**Otogl – Otogelin-like protein in Mus musculus [F7A4A7]**

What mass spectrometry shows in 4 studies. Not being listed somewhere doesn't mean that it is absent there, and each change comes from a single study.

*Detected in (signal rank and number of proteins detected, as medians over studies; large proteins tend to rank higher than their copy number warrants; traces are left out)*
- bronchoalveolar lavage fluid [rank 120 of 320 (1 study)]
- cortical GFP-negative cells [rank 3300 of 4700 (1 study)]

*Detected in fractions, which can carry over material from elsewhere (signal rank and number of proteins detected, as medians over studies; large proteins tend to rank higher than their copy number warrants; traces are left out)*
- dermal microvascular endothelial cells, extracellular vesicles [rank 630 of 3300 (1 study)]

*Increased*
- CYLD-deficient vs wild-type, day 3 of reprogramming — mouse embryonic fibroblasts and early iPSC colonies during reprogramming with Yamanaka factors — 1.8-fold (n=3)

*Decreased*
- CYLD-deficient vs wild-type, day 4 of reprogramming — mouse embryonic fibroblasts and early iPSC colonies during reprogramming with Yamanaka factors — 1.9-fold (n=3)
- day 3 vs day 0 of reprogramming, wild-type — mouse embryonic fibroblasts and early iPSC colonies during reprogramming with Yamanaka factors — 4.9-fold (n=3)